## Sporulation domain protein (ZMO0803), Zymomonas mobilis

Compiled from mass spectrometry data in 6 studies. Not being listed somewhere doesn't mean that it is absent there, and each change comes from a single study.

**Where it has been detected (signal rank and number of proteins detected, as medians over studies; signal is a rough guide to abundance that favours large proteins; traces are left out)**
• cultured cells — no. 710 of 1500 (6 studies, 550 to 780)

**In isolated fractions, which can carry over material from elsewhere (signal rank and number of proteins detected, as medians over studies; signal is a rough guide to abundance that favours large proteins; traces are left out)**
• cultured cells, culture medium — no. 330 of 1200 (1 study)

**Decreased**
• cellobiose-adapted growth vs glucose growth — extracellular fraction (culture supernatant) of Zymomonas mobilis ZM4 expressing Caulobacter crescentus glycosyl hydrolase GH3 — 3.4-fold (n=3)
• sucrose-adapted growth vs glucose growth — extracellular fraction (culture supernatant) of Zymomonas mobilis ZM4 expressing Caulobacter crescentus glycosyl hydrolase GH3 — 1.8-fold (n=3)
• 50% hydrolysate vs minimal medium — Zymomonas mobilis ZM4 cultures grown anaerobically — 1.6-fold (n=3)
• 100% hydrolysate vs minimal medium — Zymomonas mobilis ZM4 cultures grown anaerobically — 2-fold (n=3)